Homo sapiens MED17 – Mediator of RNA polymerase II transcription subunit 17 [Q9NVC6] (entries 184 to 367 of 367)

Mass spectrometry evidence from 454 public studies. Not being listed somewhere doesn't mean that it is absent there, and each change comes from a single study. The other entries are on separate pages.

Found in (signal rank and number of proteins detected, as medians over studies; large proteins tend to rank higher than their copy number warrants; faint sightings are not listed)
glioblastoma cells: rank 4100 of 8700 (2 studies, 3200 to 5000)
Flp-In T-REx 293 cells: rank 4000 of 8300 (1 study)
TT cells: rank 4000 of 8100 (1 study)
HFFF2 cells (Homo sapiens with Human betaherpesvirus 5): rank 3600 of 6800 (1 study)
OCI-AML2 cells: rank 3200 of 5200 (2 studies, 2500 to 4000)
293T cells (Homo sapiens with Severe acute respiratory syndrome coronavirus 2): rank 3800 of 7600 (1 study)
HEK293A cells: rank 2900 of 4400 (1 study)
A549 cells: rank 3800 of 7400 (12 studies, middle half 3300 to 4100)
MM.1S cells: rank 3700 of 6800 (3 studies, 3500 to 4200)
BLM cells: rank 3900 of 7700 (1 study)
293T cells: rank 3900 of 7600 (1 study)
T2 cells: rank 3100 of 4700 (1 study)
HepG2 cells: rank 4000 of 7900 (8 studies, middle half 3600 to 4100)
renal proximal tubular epithelial cells (Homo sapiens with BK polyomavirus): rank 3900 of 7500 (1 study)
AC16 cells: rank 3600 of 6500 (2 studies, 3300 to 3800)
SKOV3-IP1 cells: rank 3600 of 6300 (1 study)
NCI-H1975 cells: rank 4000 of 7900 (1 study)
KMS-34 cells: rank 3100 of 4700 (1 study)
pelvis bone marrow: rank 3300 of 5500 (1 study)
H460 cells: rank 3700 of 6500 (1 study)
HUVEC: rank 4200 of 8500 (3 studies, 3600 to 4600)
CD4+ CAR-T cells: rank 3200 of 5100 (1 study)
1BR3-hTERT cells: rank 3900 of 7400 (1 study)
liver sinusoidal endothelial cells: rank 3800 of 6800 (1 study)
HUVEC-CS cells: rank 3500 of 5900 (1 study)
SCC13 cells: rank 3000 of 4400 (1 study)
brain microvascular endothelial cells: rank 3700 of 6300 (2 studies, 3200 to 4100)
brain endothelial cells: rank 4200 of 8500 (1 study)
NCI-H2030 cells: rank 4100 of 7900 (1 study)
AML blasts: rank 3500 of 5800 (2 studies, 3400 to 3600)
peripheral blood AML blasts: rank 3400 of 5500 (1 study)
DKFZ-BT66 cells: rank 3500 of 5700 (1 study)
LGG275 astrocytoma cells: rank 3400 of 5300 (1 study)
CD34+ hematopoietic stem/progenitor cells: rank 3900 of 7000 (1 study)
OV231 cells: rank 4000 of 7200 (1 study)
MCF10A cells: rank 3800 of 6800 (4 studies, 2100 to 5200)
EOL-1 cells: rank 3600 of 5900 (1 study)
Ewing sarcoma xenograft tumors (Homo sapiens with Mus musculus): rank 3500 of 5600 (1 study)
lentoid bodies: rank 4400 of 8700 (1 study)
leukemic stem/progenitor cells: rank 4200 of 7800 (1 study)
HEK293 cells: rank 4000 of 7100 (22 studies, middle half 3300 to 4200)
NIH:OVCAR-3 cells: rank 3400 of 4900 (1 study)
lung endothelial cells: rank 4400 of 8500 (1 study)
gastric cancer cell lines: rank 4200 of 7500 (1 study)
differentiated neural progenitor cells: rank 3700 of 5900 (1 study)
RPMI-8226 cells: rank 3800 of 6200 (2 studies, 3100 to 4400)
HEK293T cells (Homo sapiens with Severe acute respiratory syndrome coronavirus 2): rank 3500 of 5200 (1 study)
WM239A cells: rank 4100 of 7200 (1 study)
IGROV1 cells: rank 3500 of 5200 (1 study)
CD4+CCR6+ T cells: rank 3400 of 5000 (1 study)
kidney endothelial cells: rank 4500 of 8500 (1 study)
cancer-associated fibroblasts: rank 3900 of 6400 (1 study)
GP2d cells: rank 3800 of 6200 (1 study)
NB4 cells: rank 3800 of 6000 (1 study)
bone marrow plasma cells: rank 3800 of 5900 (1 study)
H1299 cells: rank 4300 of 7500 (2 studies, 3500 to 5000)
mobilized peripheral blood CD34+ cells: rank 4500 of 8300 (1 study)
hTERT RPE-1 cells: rank 4300 of 7800 (2 studies, 3400 to 5300)
THP-1 macrophages: rank 3700 of 5600 (3 studies, 3500 to 4300)
tumor: rank 3900 of 6200 (1 study)
A549 cells (Homo sapiens with Influenza A virus): rank 4600 of 8800 (2 studies, 4100 to 5200)
dermal microvascular endothelial cells: rank 4000 of 6500 (1 study)
aortic endothelial cells: rank 4600 of 8600 (1 study)
PANC-1 cells: rank 4200 of 7200 (4 studies, 3100 to 5200)
lung: rank 4700 of 8800 (1 study)
stem cell-derived cerebral organoids: rank 3700 of 5600 (1 study)
A375R cells: rank 3800 of 5600 (1 study)
iPSC-derived retinal pigment epithelium: rank 4400 of 7600 (1 study)
fibroblasts (Homo sapiens with human cytomegalovirus): rank 4100 of 6600 (1 study)
mesenchymal stem cells: rank 4200 of 6900 (2 studies, 3200 to 5100)
hESC-derived organoids: rank 4300 of 7200 (1 study)
KG-1a cells: rank 3900 of 6000 (1 study)
EGI-1 cells: rank 3900 of 5800 (1 study)
iPSC-derived midbrain progenitor cells: rank 4200 of 6700 (1 study)
PEO1 cells: rank 4000 of 6300 (1 study)
vertebra bone marrow: rank 3800 of 5400 (1 study)
Caco-2 cells (Homo sapiens with Severe acute respiratory syndrome coronavirus 2): rank 4400 of 7400 (1 study)
HMy2.C1R cells: rank 4500 of 7700 (1 study)
U1 cells (Homo sapiens with Human immunodeficiency virus 1): rank 4100 of 6400 (1 study)
liver: rank 4300 of 6900 (2 studies, 3600 to 5100)
Calu-3 cells: rank 4400 of 7400 (1 study)
UT-7 cells: rank 4000 of 5900 (1 study)
SD-1 cells: rank 3900 of 5700 (1 study)
ovarian tumor: rank 4700 of 8100 (2 studies, 4100 to 5300)
SK-MEL-2 cells: rank 4200 of 6600 (1 study)
MEG-01 cells: rank 4500 of 7300 (2 studies, 4100 to 4800)
MD55A3 cells: rank 4600 of 7700 (1 study)
liver endothelial cells: rank 4800 of 8400 (1 study)
cardiac endothelial cells: rank 4900 of 8400 (1 study)
valve interstitial cells: rank 4600 of 7600 (1 study)
THP-1 macrophages (Homo sapiens with Vaccinia virus): rank 4500 of 7200 (1 study)
blood outgrowth endothelial cells: rank 4900 of 8300 (1 study)
choroid plexus organoids: rank 4200 of 6300 (1 study)
pancreatic neuroendocrine neoplasm: rank 4500 of 7000 (1 study)
Calu-3 cells (Homo sapiens with Severe acute respiratory syndrome coronavirus 2): rank 4700 of 7400 (1 study)
colorectal tumor: rank 5500 of 10000 (1 study)
A-498 cells: rank 4700 of 7400 (1 study)
prostate cancer organoids: rank 4700 of 7100 (1 study)
endothelial colony forming cells: rank 5100 of 8300 (1 study)
AsPC-1 cells: rank 4600 of 6700 (1 study)
organotypic epidermis: rank 4600 of 6700 (1 study)
cholangiocytes: rank 4900 of 7500 (1 study)
iPSC-derived cardiomyocytes: rank 5400 of 8600 (2 studies, 3800 to 7000)
iPSC-derived neurons: rank 5000 of 7600 (2 studies, 4400 to 5700)
T-REx-293 cells: rank 5500 of 8900 (1 study)
colon organoids: rank 5100 of 7500 (1 study)
pancreatic tumor: rank 5300 of 7600 (1 study)
iPSC-derived macrophages: rank 5800 of 9100 (1 study)

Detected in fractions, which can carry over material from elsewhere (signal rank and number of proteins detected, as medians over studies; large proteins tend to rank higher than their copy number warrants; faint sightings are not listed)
SW480 cells, culture medium: rank 890 of 5100 (1 study)
Huh7 cells, nucleus: rank 880 of 4200 (1 study)
foreskin fibroblasts, nucleus: rank 1200 of 4500 (1 study)
RPE1 cells, chromatin: rank 1200 of 4600 (1 study)
HEK293T cells, microsomes: rank 1500 of 6400 (1 study)

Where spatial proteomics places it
nucleus: U2OS cells, NCI-H1568 cells, Flp-In 293 cells, HEK293 cells
high-density nucleosol, including ribosome: HCC827 cells, MCF7 cells, U251 cells

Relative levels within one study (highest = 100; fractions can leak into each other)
A375 cells 100, RPMI-7951 cells 60, G-361 cells 52, SH-4 cells 47, down to SK-MEL-1 cells 39
SU.86.86 cells 100, KYSE-270 cells 84, COR-L24 cells 64, TT cells 50
HuH-6 cells 100, PH5CH hepatocytes 81, HLE cells 72, HepG2 cells 69, down to HuH-1 cells 45
Panc 10.05 cells 100, MIA PaCa-2 cells 56, PANC-1 cells 55, HPAC cells 47, down to AsPC-1 cells 21
PH5CM-LTb1 cells 100, Huh-6 cells 99, PH5CH-LTm cells 94, PH5CH cells 80, down to HuH-1 cells 45
fractions of HEK293T cells: microsomes 100, whole 97, REEP5-positive ER membrane vesicles 56
fractions of HEK293T cells: microsomes 100, whole 85, SEC61b-positive ER membrane vesicles 52

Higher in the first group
primary B cells isolated from human peripheral blood and cultured; EBV infection (2 days) vs uninfected: 1.3-fold (n=3)
primary human brain microvascular endothelial cells; paraquat (100 µM, 24 h) vs untreated: 3.4-fold (n=3)
human cerebral organoids derived from stem cells; day 43 vs day 0 of differentiation: 1.4-fold (n=4)
human cerebral organoids derived from stem cells; day 70 vs day 0 of differentiation: 1.4-fold (n=4)
human cerebral organoids derived from stem cells; day 120 vs day 0 of differentiation: 1.4-fold (n=4)
embryoid bodies differentiated from human HS980 embryonic stem cells vs human HS980 embryonic stem cells; embryoid body differentiation vs undifferentiated stem cells: 1.4-fold (n=3)
crude chromatin fraction of human HEK293 cells; heat shock vs control: 1.5-fold (n=3)
human HEK293T cells; MLN4924 (2 µM, 24 h) vs DMSO: 1.5-fold (n=3)
human HEK293T cells; MG132 vs DMSO in cysteine-free medium: 1.9-fold (n=4)
human HFF-1 foreskin fibroblasts; HCMV infection (72 h) vs mock, in ZAP knockout cells: quantified only in KO HCMV 72h (n=4)
human HFFF-TERT fibroblasts; MG132 (from 2 h after infection) vs no MG132, in vaccinia virus infection at 12 h: 1.6-fold (n=3)
human HFFF-TERT telomerase-immortalised foreskin fibroblasts; MVA infection with cytosine arabinoside (18 h) vs mock-infected: 1.4-fold (n=2)
H9 human embryonic stem cells differentiating into induced neurons by NGN2 induction; day 4 vs day 0 of neuronal differentiation: 1.5-fold (n=2)
H9 human embryonic stem cells differentiating into induced neurons by NGN2 induction; day 6 vs day 0 of neuronal differentiation: 1.6-fold (n=2)
H9 human embryonic stem cells differentiating into induced neurons by NGN2 induction; day 12 vs day 0 of neuronal differentiation: 1.4-fold (n=2)
human induced pluripotent stem cells 201B7 vs human dermal fibroblasts HDF1388 in culture; iPSC 201B7 vs parental dermal fibroblasts: 1.9-fold (n=3)
human Ff-I01 iPSCs differentiated into hepatocyte-like cells in 2D culture; day 4 of differentiation vs day 0 iPSCs: 1.4-fold (n=2)
human Ff-I01 iPSCs differentiated into hepatocyte-like cells in 2D culture; day 7 of differentiation vs day 0 iPSCs: 1.6-fold (n=3)
human Ff-I01 iPSCs differentiated into hepatocyte-like cells in 2D culture; day 9 of differentiation vs day 0 iPSCs: 1.5-fold (n=3)
human induced pluripotent stem cell-derived retinal pigment epithelium monolayers; 12 h after enzymatic dissociation vs undissociated monolayer: 1.4-fold (n=3)
human induced pluripotent stem cell-derived retinal pigment epithelium monolayers; 48 h after enzymatic dissociation vs undissociated monolayer: 1.3-fold (n=3)
human pluripotent stem cells differentiating into cerebral organoids; 4 days vs 0 min of differentiation: 1.3-fold (n=4)
human pluripotent stem cells differentiating into cerebral organoids; 8 days vs 0 min of differentiation: 1.5-fold (n=4)

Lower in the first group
human 1BR3-hTERT immortalized fibroblasts; 6 Gy irradiation (48 h) vs untreated, in PBRM1 knockout cells: 1.4-fold (n=2)
chromatin fraction of human BLaER1 cells; 24 h after induction vs uninduced, both DMSO vehicle: 2-fold (n=3)
primary human coronary artery endothelial cells cultured for 7 days; 1% O2 vs 20% O2 for 7 days: 2-fold (n=5)
human HEK293 cells; FLAG-UPF3A overexpression vs wild type: quantified only in wild type (n=4)
human iPSC-derived cardiomyocytes; day 60 vs day 5 of maturation, cTnC D65A mutant: 5.1-fold (n=3)
human jejunal enteroids derived from adult stem cells; apical-out suspension culture vs Matrigel culture, both in differentiation medium for 6 days: 4.3-fold (n=4)
chromatin fraction of human MED14-dTAG KBM7 cells; dTAG treatment (MED14 degradation) vs untreated: 4.1-fold (n=3)
human MDA-MB-231 breast cancer cells; palbociclib (7 days) vs DMSO, in serum-containing medium: 1.7-fold (n=2)
human MDA-MB-231 breast cancer cells; palbociclib (7 days) vs DMSO, serum-free medium for the last 24 h: 1.6-fold (n=3)
human MDA-MB-231 triple-negative breast cancer cells; radioresistant vs parental (radiosensitive): 1.6-fold (n=3)
pancreatic cells differentiated in vitro from human embryonic stem cell line HUES8; day 59 duct-like organoids vs day 13 pancreatic progenitors: 1.4-fold (n=3)
human ReNcell neural stem cells differentiated into neurons; day 8 vs day 0 of neuronal induction, 2D culture: 1.5-fold (n=2)
human ReNcell neural stem cells differentiated into neurons; day 18 vs day 0 of neuronal induction, 2D culture: 1.6-fold (n=2)
human RPE1 cells arrested in G1 with palbociclib; palbociclib 6 days vs 2 days: 1.3-fold (n=3)

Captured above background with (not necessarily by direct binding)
anti-FLAG pull-downs from human 293FT cells; FLAG-SPSB1 pull-down vs empty vector pull-down: 6.9-fold (n=4)
GFP-Trap pull-downs from human cells expressing GFP-RPB1; GFP-RPB1 pull-down vs blocked beads, UV-irradiated wild-type cells: 7.4-fold (n=4)
RNA pull-downs from nuclear extract of human cultured cells; AMANZI G RNA pull-down vs sense control RNA pull-down: quantified only in AMANZI G (n=3)
anti-HA pull-downs from human cultured cells arrested in mitosis with nocodazole and treated with BI-2536; PLK1-3HA pull-down vs control pull-down: 6.2-fold (n=6)
BioID streptavidin pull-downs of BirA*-GR from human Flp-In T-REx 293 cells vs streptavidin pull-downs of BirA* control from human Flp-In T-REx 293 cells; BirA*-GR pull-down vs BirA* alone, both with dexamethasone: 19-fold (n=2)
streptavidin pull-downs from human HCT116 cells; base-edited endogenous p53-BirA* fusion vs uncut T2A-BirA* cells (no guide RNA): 6.2-fold (n=3)
streptavidin pull-downs from human HEK293T cells transiently expressing BirA* fusion proteins; BirA*-CoREST1 pull-down vs BirA*-NLS: 2.6-fold (n=3)
streptavidin pull-downs from human 293T cells expressing TurboID; TurboID-FOXN4 pull-down vs TurboID alone: 2.7-fold (n=3)
streptavidin pull-downs of biotinylated proteins from human HEK293T cells expressing miniTurbo fusions; NRF2 E79Q miniTurbo pull-down vs NLS-miniTurbo control: quantified only in NRF2 E79Q (n=3)
streptavidin pull-downs of biotinylated proteins from human HEK293T cells expressing miniTurbo fusions; ZNF746 miniTurbo pull-down (DMSO) vs NLS-miniTurbo control: quantified only in ZNF746 DMSO (n=3)
anti-FLAG pull-downs from human HEK293T cells expressing dCas9 and a CXCR4-targeting gRNA; MCP-VP16x2-BEL1 pull-down vs unfused MCP pull-down: quantified only in VP16x2-BEL1 (n=4)
neutravidin pull-downs of biotinylated proteins from human NB4 cells expressing BirA ligase; C/EBPα p42-BirA vs BirA alone: 3.9-fold (n=8)
immunoprecipitates from human TEX cells; anti-CDK8 pull-down vs control IgG: quantified only in CDK8 DMSO (n=3)
anti-HA pull-downs of the chromatin fraction from human U2OS SPT6-AID cells; HA-RPB3 pull-down vs untagged control pull-down: quantified only in HA-RPB3 control (n=3)
streptavidin pull-downs from human U2OS Flp-In T-REx cells expressing TurboID fusions, induced with tetracycline for 24 h; TurboID-TAp53β pull-down vs TurboID alone: 4.5-fold (n=3)
streptavidin pull-downs from human U2OS Flp-In T-REx cells expressing TurboID fusions, induced with tetracycline for 24 h; TurboID-Δ133p53β pull-down vs TurboID alone: 2.1-fold (n=3)

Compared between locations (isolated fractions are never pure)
Homo sapiens CD4+ T cells; nucleus vs cytosol, resting cells: 4.5-fold higher (n=3)
Homo sapiens; fibroblasts vs iPSCs: 1.5-fold lower (n=3)
Homo sapiens foreskin fibroblasts; nuclear vs cytoplasmic fraction, mock-infected: 17-fold higher (n=3)
sorted cells of the IDH1-mutant astrocytoma-derived line LGG275 after growth factor withdrawal; CD44-negative GLAST-negative oligodendrocyte-like cells vs CD44-positive GLAST-positive astrocyte-like cells: 1.6-fold higher (n=3)

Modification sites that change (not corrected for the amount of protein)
K356 acetylation (Q9NVC6): human HAP1 cells; MS-275 (3 µM, 24 h) vs untreated: 1.5-fold higher (n=3)
S10 phosphorylation (Q9NVC6): human BL-2 Burkitt lymphoma cells; 30 min anti-IgM stimulation vs unstimulated, both with DMSO solvent: 2.8-fold higher (n=2)
S10 phosphorylation (Q9NVC6): human BT-474 cells; 10% serum (10 min) vs untreated: 17-fold higher (n=4)
S10 phosphorylation (Q9NVC6): human cardiac myocytes (HCM) in culture; 10% serum (10 min) vs untreated: 11-fold higher (n=4)
S10 phosphorylation (Q9NVC6): human DLD-1 cells; 10% serum (10 min) vs untreated: 170-fold higher (n=4)